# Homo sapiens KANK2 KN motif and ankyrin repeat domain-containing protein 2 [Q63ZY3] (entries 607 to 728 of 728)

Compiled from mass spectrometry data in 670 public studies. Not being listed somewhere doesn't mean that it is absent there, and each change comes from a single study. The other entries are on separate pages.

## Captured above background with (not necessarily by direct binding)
- streptavidin pull-downs from human HEK293T (Flp-In T-REx 293) cells with tetracycline-induced expression of the biotin ligase BirA*, grown with biotin | PSMC2-BirA* pull-down vs BirA* alone | 5.1-fold (n=4)
- GFP-Trap pull-downs from human hTERT-RPE1 cells stably expressing GFP-WDFY2 vs GFP-Trap pull-downs from human hTERT-RPE1 cells stably expressing GFP | GFP-WDFY2 pull-down vs GFP alone | quantified only in GFP-WDFY2 (n=3)
- affinity purifications from immortalized normal human astrocytes | PPP1CB-ALK pull-down vs empty vector pull-down | 3.7-fold (n=3)
- BioID streptavidin pull-downs from human LN229 glioblastoma cells | AXL-BirA-HA pull-down vs BirA-HA alone, both stimulated with GAS6 | quantified only in AXL bait GAS6 (n=3)
- streptavidin BioID pull-downs from human LX-2 hepatic stellate cells | BirA-TAZ pull-down vs BirA empty | 2.2-fold (n=3)
- streptavidin pull-downs of biotinylated proteins from human MRC-5/hTERT lung fibroblasts expressing TurboID fusions | TYK2-TurboID vs TurboID-GFP-NES, both with IFN-α2 for 20 min | 2-fold (n=3)
- StcE E447D mucin pull-downs from human OVCAR-3 ovarian cancer cell lysate vs human OVCAR-3 ovarian cancer cell lysate | StcE E447D pull-down vs unenriched lysate | 15-fold (n=3)
- anti-V5 pull-downs from human OVCAR5 ovarian cancer cells | V5-CT45 pull-down vs V5 alone | quantified only in OVCAR5 V5-CT45 (n=3)
- primary high-grade serous ovarian cancer cells derived from patient ascites and cultured ex vivo | 3D spheres enriched for cancer stem cells vs adherent 2D culture | 2.2-fold (n=10)
- anti-GFP pull-downs from human U2OS cells stably expressing talin1-GFP, plated on fibronectin vs anti-GFP pull-downs from human U2OS cells stably expressing GFP, plated on fibronectin | talin1-GFP pull-down vs GFP alone | quantified only in Talin1-GFP (n=3)
- streptavidin pull-downs of biotinylated proteins from human U87-MG cells expressing doxycycline-induced MX2 constructs with TurboID | MX2-TurboID fusion vs TurboID released from MX2 (T2A control), no interferon | 2.5-fold (n=4)
- streptavidin pull-downs of biotinylated proteins from human U87-MG cells expressing doxycycline-induced MX2 constructs with TurboID | MX2-TurboID fusion vs TurboID released from MX2 (T2A control), both infected with HSV-1 | 3.1-fold (n=4)

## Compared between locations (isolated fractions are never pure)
- Homo sapiens A549 cells | late vs early endosomes, infected without amphotericin B | 2.5-fold lower (n=3)
- Homo sapiens | primary adipocytes vs stromal vascular fraction | 1.5-fold higher (n=7)
- guanidine-HCl extracts of thoracic aortic aneurysm tissue from patients | anion exchange early peak vs protein extract | 2.3-fold higher (n=3)
- Homo sapiens | blood outgrowth endothelial cells vs umbilical vein endothelial cells, both untreated | 1.8-fold higher (n=3)
- Homo sapiens | cancer-associated fibroblasts vs cancer cell lines | 4.8-fold higher (n=3)
- cortical brain tissue of healthy adult humans | isolated cerebral vessels vs bulk cortical tissue | 33-fold higher (n=4)
- Homo sapiens | cultured fibroblasts vs cultured keratinocytes | quantified only in fibroblasts (n=5)
- Homo sapiens | embryonic stem cells vs foreskin fibroblasts | quantified only in Fibroblasts (n=3)
- laser-capture microdissected formalin-fixed lung tissue from humans | epithelium overlying fibroblastic foci vs IPF alveoli | 3.4-fold lower (n=11)
- Homo sapiens | fibroblastic focus vs adjacent alveoli | 3.1-fold higher (n=6)
- laser-capture microdissected formalin-fixed lung tissue from humans | fibroblastic foci vs IPF alveoli | 4.8-fold higher (n=12)
- Homo sapiens | fibroblasts vs iPSCs | 3.6-fold higher (n=3)
- Homo sapiens | foreskin fibroblasts vs H9 embryonic stem cells | 2.3-fold higher (n=3)
- Homo sapiens | foreskin fibroblasts vs HS980 embryonic stem cells | 2.8-fold higher (n=3)
- Homo sapiens plasma membrane | HBMEC/ciB vs hCMEC/D3 plasma membrane | 4.3-fold lower (n=3)
- Homo sapiens | immortalized HCMEC/D3 cells vs primary HBMVEC | 3-fold higher (n=3)
- Homo sapiens | hepatic stellate cells vs hepatocytes | 3.8-fold higher (n=3)
- Homo sapiens | HepG2 cells vs PH5CH hepatocytes | 4.5-fold lower (n=3)
- Homo sapiens | RKO cells vs iPSCs | 1.5-fold lower (n=3)
- Homo sapiens | skull vs pelvis | 2-fold higher (n=15)
- Homo sapiens | fibroblast-like synoviocytes vs mesenchymal stromal cells | 2.1-fold higher (n=5)
- Homo sapiens | whole adipose tissue vs stromal vascular fraction | 1.6-fold higher (n=7)

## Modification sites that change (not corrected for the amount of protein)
- S151 phosphorylation (Q63ZY3): human cardiac myocytes (HCM) in culture | 10% serum (10 min) vs untreated | 320-fold lower (n=4)
- S171 and/or S172 phosphorylation (Q63ZY3): differentiated human SGBS adipocytes at day 12 | 2 µM rosiglitazone vs solvent control | 4.7-fold lower (n=4)
- S171 and/or S172 phosphorylation (Q63ZY3): differentiated human SGBS adipocytes at day 12 vs human SGBS preadipocytes | differentiated adipocytes (solvent) vs preadipocytes | 18-fold higher (n=4)
- S172 and/or T176 phosphorylation (Q63ZY3): human foreskin fibroblast HFF-1 cells | monkeypox virus infection (24 h) vs mock | 1.7-fold lower (n=5)
- S175 phosphorylation (Q63ZY3): human RPE-1 retinal pigment epithelial cells | DYRK1A(WT)-SFB overexpression vs parental | 1.4-fold lower (n=4)
- S19 phosphorylation (Q63ZY3): human BL-2 Burkitt lymphoma cells | 30 min anti-IgM stimulation vs unstimulated, both with DMSO solvent | 1.7-fold higher (n=2)
- S19 phosphorylation (Q63ZY3): human RPE1 epithelial cells | DYRK1B-SFB overexpression (doxycycline, 36 h) vs DYRK1B control line | 1.4-fold higher (n=2)
- S19 phosphorylation (Q63ZY3): human skin-derived mast cells cultured from skin | SCF (8 min) vs untreated | 2.3-fold higher (n=3)
- S19 phosphorylation (Q63ZY3): human skin-derived mast cells cultured from skin | SCF (30 min) vs untreated | 3-fold higher (n=3)
- S19 phosphorylation (Q63ZY3): human skin-derived mast cells cultured from foreskin tissue | SCF (8 min) vs untreated | 2.3-fold higher (n=3)
- S19 phosphorylation (Q63ZY3): human skin-derived mast cells cultured from foreskin tissue | SCF (30 min) vs untreated | 3-fold higher (n=3)
- S19 phosphorylation (Q63ZY3): human T24 bladder cancer cells | hypoxia and glucose deprivation vs normoxia and glucose-replete | 3-fold lower (n=3)
- S19 phosphorylation (Q63ZY3): human U251 glioblastoma cells | 10 µM L41 (72 h) vs untreated | 2-fold lower (n=4)
- S246 phosphorylation (Q63ZY3): human cardiac myocytes (HCM) in culture | 10% serum (10 min) vs untreated | 3.3-fold lower (n=4)
- S323 phosphorylation (Q63ZY3): human BL-2 Burkitt lymphoma cells | 30 min anti-IgM stimulation vs unstimulated, both with DMSO solvent | 1.3-fold higher (n=2)
- S323 phosphorylation (Q63ZY3): human RPE1 epithelial cells | DYRK1B-SFB overexpression (doxycycline, 36 h) vs DYRK1B control line | 1.8-fold lower (n=2)
- S323 phosphorylation (Q63ZY3): differentiated human SGBS adipocytes at day 12 vs human SGBS preadipocytes | differentiated adipocytes (solvent) vs preadipocytes | 2.2-fold higher (n=4)
- S356 phosphorylation (Q63ZY3): washed blood platelets from healthy adult volunteers | CRP-XL (10 µg/ml, 5 min) vs resting | 2.5-fold higher (n=5)
- S356 phosphorylation (Q63ZY3): human cardiac myocytes (HCM) in culture | 10% serum (10 min) vs untreated | 2.2-fold higher (n=4)
- S356 phosphorylation (Q63ZY3): human DLD-1 cells | 10% serum (10 min) vs untreated | 11-fold higher (n=4)
- S356 phosphorylation (Q63ZY3): human ML-1 cells | 10% serum (10 min) vs untreated | 2.7-fold higher (n=4)
- S356 phosphorylation (Q63ZY3): human retinal pigment epithelial cells | USP7 inhibitor (4 h) vs untreated | 1.4-fold higher (n=2)
- S356 phosphorylation (Q63ZY3): human retinal pigment epithelial cells | okadaic acid vs untreated | 3.2-fold higher (n=3)
- S375 phosphorylation (Q63ZY3): human NCI-H358 lung cancer cells | MRTX1257 (72 h) vs DMSO | 1.4-fold higher (n=4)
- S375 phosphorylation (Q63ZY3): human HMEC-1 microvascular endothelial cells | cardiac progenitor cell EVs (30 min) vs PBS | 1.6-fold lower (n=3)
- S375 phosphorylation (Q63ZY3): human MDA-MB-231 breast cancer cells | 500 nM HSND80 (24 h) vs DMSO | 1.8-fold higher (n=4)
- S375 phosphorylation (Q63ZY3): human retinal pigment epithelial cells | okadaic acid vs untreated | 1.3-fold lower (n=3)
- S375 phosphorylation (Q63ZY3): human RPE1 epithelial cells | DYRK1B-SFB overexpression (doxycycline, 36 h) vs DYRK1B control line | 1.3-fold higher (n=2)
- S375 phosphorylation (Q63ZY3): human RPE-1 retinal pigment epithelial cells | kinase-dead DYRK1A(K188R)-SFB vs wild-type DYRK1A-SFB overexpression | 1.5-fold lower (n=4)
- S375 phosphorylation (Q63ZY3): differentiated human SGBS adipocytes at day 12 vs human SGBS preadipocytes | differentiated adipocytes (solvent) vs preadipocytes | 82-fold lower (n=4)
- S375 phosphorylation (Q63ZY3): human pluripotent stem cells differentiating into cerebral organoids | 4 days vs 0 min of differentiation | 1.3-fold lower (n=4)
- S375 phosphorylation (Q63ZY3): human pluripotent stem cells differentiating into cerebral organoids | 8 days vs 0 min of differentiation | 1.4-fold lower (n=4)
- S375 phosphorylation (Q63ZY3): human SW-480 colorectal adenocarcinoma cells | LB-100 (4 µM, 12 h) vs untreated | 1.8-fold lower (n=4)
- S375 phosphorylation (Q63ZY3): human U251 glioblastoma cells | 10 µM ALGERNON (72 h) vs untreated | 1.5-fold lower (n=4)
- S381 phosphorylation (Q63ZY3): human cardiac myocytes (HCM) in culture | 10% serum (10 min) vs untreated | 3.5-fold lower (n=4)
- S406 phosphorylation (Q63ZY3): human BL-2 Burkitt lymphoma cells | 30 min anti-IgM stimulation vs unstimulated, both with DMSO solvent | 3.7-fold higher (n=2)
- S406 phosphorylation (Q63ZY3): human hepatocellular carcinoma cells, phosphopeptide-enriched | glucagon vs vehicle | 6.3-fold higher (n=4)
- S463 phosphorylation (Q63ZY3): human cardiac myocytes (HCM) in culture | 10% serum (10 min) vs untreated | 3.8-fold higher (n=4)
- S540 phosphorylation (Q63ZY3): human BL-2 Burkitt lymphoma cells | 30 min anti-IgM stimulation vs unstimulated, both with DMSO solvent | 1.6-fold higher (n=2)
- S540 phosphorylation (Q63ZY3): washed blood platelets from healthy adult volunteers | CRP-XL (10 µg/ml, 5 min) vs resting | 2-fold higher (n=5)
- S540 phosphorylation (Q63ZY3): human cardiac myocytes (HCM) in culture | 10% serum (10 min) vs untreated | 2.3-fold higher (n=4)
- S540 phosphorylation (Q63ZY3): human DLD-1 cells | 10% serum (10 min) vs untreated | 4.6-fold higher (n=4)
- S540 phosphorylation (Q63ZY3): human NCI-H358 lung cancer cells | MRTX1257 (24 h) vs DMSO | 1.8-fold lower (n=4)
- S540 phosphorylation (Q63ZY3): human HaCaT cells | 10% serum (10 min) vs untreated | 7.1-fold higher (n=4)
- S540 phosphorylation (Q63ZY3): human HCT116 cells | Salmonella infection (30 min) vs uninfected | 1.5-fold higher (n=3)
- S540 phosphorylation (Q63ZY3): human HCT116 cells | Salmonella infection for 2 h vs 30 min | 1.6-fold lower (n=3)
- S540 phosphorylation (Q63ZY3): human hepatocellular carcinoma cells, phosphopeptide-enriched | glucagon vs vehicle | 3.5-fold higher (n=4)
- S540 phosphorylation (Q63ZY3): human HepG2 cells | 10% serum (10 min) vs untreated | 3.4-fold higher (n=4)
- S540 phosphorylation (Q63ZY3): human foreskin fibroblast HFF-1 cells | monkeypox virus infection (12 h) vs mock | 3.1-fold higher (n=5)
- S540 phosphorylation (Q63ZY3): human foreskin fibroblast HFF-1 cells | monkeypox virus infection (24 h) vs mock | 2.4-fold higher (n=5)
- S540 phosphorylation (Q63ZY3): human MCF-7 breast cancer cells | FGF4 (1 h) vs untreated | 2.6-fold higher (n=3)
- S540 phosphorylation (Q63ZY3): human MDA-MB-231 breast cancer cells | 500 nM HSND80 (24 h) vs DMSO | 2.1-fold higher (n=4)
- S540 phosphorylation (Q63ZY3): human MIA PaCa-2 cells | 10% serum (10 min) vs untreated | 2.6-fold higher (n=4)
- S540 phosphorylation (Q63ZY3): human ML-1 cells | 10% serum (10 min) vs untreated | 2.5-fold higher (n=4)
- S540 phosphorylation (Q63ZY3): human RC-K8 lymphoma cell clones | ZNF217 knockout vs wild type | 3.1-fold lower (n=4)
- S540 phosphorylation (Q63ZY3): human RPE-1 retinal pigment epithelial cells | kinase-dead DYRK1A(K188R)-SFB vs wild-type DYRK1A-SFB overexpression | 1.5-fold higher (n=4)
- S540 phosphorylation (Q63ZY3): differentiated human SGBS adipocytes at day 12 | 2 µM rosiglitazone vs solvent control | 2.7-fold higher (n=4)
- S540 phosphorylation (Q63ZY3): human skin-derived mast cells cultured from skin | SCF (8 min) vs untreated | 5.8-fold higher (n=3)
- S540 phosphorylation (Q63ZY3): human skin-derived mast cells cultured from skin | SCF (30 min) vs untreated | 5.2-fold higher (n=3)
- S540 phosphorylation (Q63ZY3): human skin-derived mast cells cultured from foreskin tissue | SCF (8 min) vs untreated | 5.8-fold higher (n=3)
- S540 phosphorylation (Q63ZY3): human skin-derived mast cells cultured from foreskin tissue | SCF (30 min) vs untreated | 5.2-fold higher (n=3)
- S540 phosphorylation (Q63ZY3): human SU-DHL-4 cells | additional 10% serum (10 min) vs untreated | 1.5-fold lower (n=4)
- S568 phosphorylation (Q63ZY3): human cardiac myocytes (HCM) in culture | 10% serum (10 min) vs untreated | 17-fold higher (n=4)
- S568 phosphorylation (Q63ZY3): human ML-1 cells | 10% serum (10 min) vs untreated | 26-fold higher (n=4)
- S568 phosphorylation (Q63ZY3): differentiated human SGBS adipocytes at day 12 | 2 µM rosiglitazone vs solvent control | 5.8-fold higher (n=4)
- S79 and/or T82 phosphorylation (Q63ZY3): differentiated human SGBS adipocytes at day 12 | 2 µM rosiglitazone vs solvent control | 8.6-fold higher (n=4)
- S83 phosphorylation (Q63ZY3): human BL-2 Burkitt lymphoma cells | 30 min anti-IgM stimulation vs unstimulated, both with DMSO solvent | 1.6-fold lower (n=2)
- T14 phosphorylation (Q63ZY3): human OVCAR5 ovarian cancer cells | cisplatin for 24 h vs untreated, V5 control cells | 2-fold higher (n=4)
- T14 phosphorylation (Q63ZY3): human OVCAR5 ovarian cancer cells | cisplatin for 24 h vs untreated, V5-CT45 cells | 2.7-fold higher (n=4)
- T14 phosphorylation (Q63ZY3): human T24 bladder cancer cells | hypoxia and glucose deprivation vs normoxia and glucose-replete | 2.7-fold lower (n=3)
- T14 phosphorylation (Q63ZY3): human U251 glioblastoma cells | 10 µM L41 (72 h) vs untreated | 3-fold lower (n=4)
- T14 phosphorylation (Q63ZY3): human U251 glioblastoma cells | 10 µM ALGERNON (72 h) vs untreated | 1.6-fold lower (n=4)
- T14 and/or S19 phosphorylation (Q63ZY3): human cardiac myocytes (HCM) in culture | 10% serum (10 min) vs untreated | 1.5-fold higher (n=4)
- T14 and/or S19 phosphorylation (Q63ZY3): human SH-SY5Y neuroblastoma cells, serum-starved for 4 h | insulin (10 nM, 15 min) vs unstimulated | 1.7-fold lower (n=5)
- T14 and/or S19 phosphorylation (Q63ZY3): human SH-SY5Y neuroblastoma cells, serum-starved for 4 h | IGF-1 (10 nM, 15 min) vs unstimulated | 1.6-fold lower (n=6)
- T14 and/or S19 phosphorylation (Q63ZY3): human SH-SY5Y neuroblastoma cells, serum-starved for 4 h | 1Ins analog (10 nM, 15 min) vs unstimulated | 1.5-fold lower (n=6)
- T143 phosphorylation (Q63ZY3): human foreskin fibroblast HFF-1 cells | monkeypox virus infection (24 h) vs mock | quantified only in mock 24 h (n=5)
- T168 phosphorylation (Q63ZY3): differentiated human SGBS adipocytes at day 12 | 2 µM rosiglitazone vs solvent control | 2.4-fold higher (n=4)
- T176 phosphorylation (Q63ZY3): left ventricle myocardium of adult humans | advanced heart failure vs non-failing control | 2.7-fold lower (n=8)
- T176 phosphorylation (Q63ZY3): human OVCAR5 ovarian cancer cells | cisplatin for 24 h vs untreated, V5-CT45 cells | 1.9-fold higher (n=4)
- T176 phosphorylation (Q63ZY3): human RPE-1 retinal pigment epithelial cells | DYRK1A(WT)-SFB overexpression vs parental | 1.4-fold lower (n=4)
- T176 phosphorylation (Q63ZY3): differentiated human SGBS adipocytes at day 12 | 2 µM rosiglitazone vs solvent control | 3.4-fold lower (n=4)
- T176 phosphorylation (Q63ZY3): differentiated human SGBS adipocytes at day 12 vs human SGBS preadipocytes | differentiated adipocytes (solvent) vs preadipocytes | 12-fold higher (n=4)
- T176 phosphorylation (Q63ZY3): human T24 bladder cancer cells | hypoxia and glucose deprivation vs normoxia and glucose-replete | 2.5-fold lower (n=3)
- T329 phosphorylation (Q63ZY3): differentiated human SGBS adipocytes at day 12 vs human SGBS preadipocytes | differentiated adipocytes (solvent) vs preadipocytes | 2.2-fold higher (n=4)
- T362 phosphorylation (Q63ZY3): human cardiac myocytes (HCM) in culture | 10% serum (10 min) vs untreated | 15-fold higher (n=4)
- T84 phosphorylation (Q63ZY3): human retinal pigment epithelial cells | okadaic acid vs untreated | 1.4-fold lower (n=3)
- Y111 phosphotyrosine (Q63ZY3): washed blood platelets from healthy adult volunteers | CRP-XL (10 µg/ml, 5 min) vs resting | 1.7-fold higher (n=5)